## KIF5B – Kinesin-like protein, Bos taurus

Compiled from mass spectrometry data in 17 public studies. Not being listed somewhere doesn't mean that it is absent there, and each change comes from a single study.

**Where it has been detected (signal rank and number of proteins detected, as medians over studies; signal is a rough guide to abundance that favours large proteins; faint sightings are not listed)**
- MDBK cells; no. 140 of 3100 (1 study)
- MDBK cells (Bos taurus with Caprine alphaherpesvirus 1); no. 140 of 3100 (1 study)
- rumen epithelium; no. 180 of 3000 (1 study)
- arcuate nucleus; no. 260 of 4300 (1 study)
- kidney; no. 340 of 5200 (1 study)
- anterior pituitary; no. 380 of 3800 (1 study)
- 4-6 cell embryo; no. 330 of 1600 (1 study)
- testis; no. 560 of 4400 (1 study)
- 8-12 cell embryo; no. 340 of 1600 (1 study)
- blastocyst; no. 600 of 2200 (2 studies, 230 to 970)
- endometrial epithelial cells; no. 670 of 1700 (1 study)
- granulosa cells; no. 1100 of 4100 (1 study)
- oocytes; no. 540 of 840 (1 study)
- embryo; no. 800 of 1700 (1 study)
- cumulus cells; no. 890 of 2100 (1 study)
- myoblasts; no. 1400 of 4800 (1 study)
- corpus luteum; no. 960 of 1700 (1 study)
- submandibular gland; no. 1500 of 3100 (1 study)

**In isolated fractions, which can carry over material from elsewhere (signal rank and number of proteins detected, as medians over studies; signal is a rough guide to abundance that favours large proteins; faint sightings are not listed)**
- heart, mitochondria; no. 890 of 3500 (1 study)

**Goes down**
- pregnancy month >7 vs month 1-2 [corpus luteum of German Fleckvieh dairy cows]: 2.6x (n=8)